Staphylococcus aureus SAUSA300_0956 – GCN5-related N-acetyltransferase

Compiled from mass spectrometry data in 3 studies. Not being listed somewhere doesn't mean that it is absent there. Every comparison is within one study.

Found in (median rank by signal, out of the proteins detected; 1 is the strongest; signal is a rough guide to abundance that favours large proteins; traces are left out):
• cultured cells: no. 860 of 1600 (2 studies, 470 to 1300)

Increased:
• Staphylococcus aureus USA300 LAC wild-type cells grown in TSB; 500 µM 2,2-dipyridyl (6 h) vs untreated: 1.5-fold (n=3)

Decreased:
• cells of Staphylococcus aureus USA300 LAC grown in TSB; 6 h vs 3 h of growth: 1.9-fold (n=4)
• cells of Staphylococcus aureus USA300 LAC grown in TSB; 16 h vs 3 h of growth: 1.7-fold (n=4)
• Staphylococcus aureus JE2 (MRSA) cultures grown on agar; growth on bovine serum vs growth on BHI: 1.5-fold (n=5)